Title: Sus scrofa A0A287ANX9 Ig-like domain-containing protein

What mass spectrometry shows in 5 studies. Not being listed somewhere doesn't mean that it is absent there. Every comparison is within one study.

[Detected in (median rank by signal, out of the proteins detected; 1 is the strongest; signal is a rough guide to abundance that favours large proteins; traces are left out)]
- blood serum [rank 160 of 320 (1 study)]
- lung [rank 430 of 920 (1 study)]
- lung [rank 3400 of 6100 (1 study)]

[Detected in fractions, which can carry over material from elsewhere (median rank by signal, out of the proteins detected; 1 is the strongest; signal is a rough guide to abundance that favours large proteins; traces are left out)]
- blood plasma, depleted of abundant proteins [rank 110 of 1100 (1 study)]

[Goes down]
- 3 days after 2.1 Gy total body irradiation vs before irradiation [albumin-depleted blood plasma of male Göttingen minipigs]: 1.5-fold (n=16)
- 10 days after 2.1 Gy total body irradiation vs before irradiation [albumin-depleted blood plasma of male Göttingen minipigs]: 1.9-fold (n=16)
- 3 days after 2.1 Gy total body irradiation vs before irradiation [albumin-depleted blood plasma of female Göttingen minipigs]: 1.8-fold (n=11)
- 10 days after 2.1 Gy total body irradiation vs before irradiation [albumin-depleted blood plasma of female Göttingen minipigs]: 2.4-fold (n=11)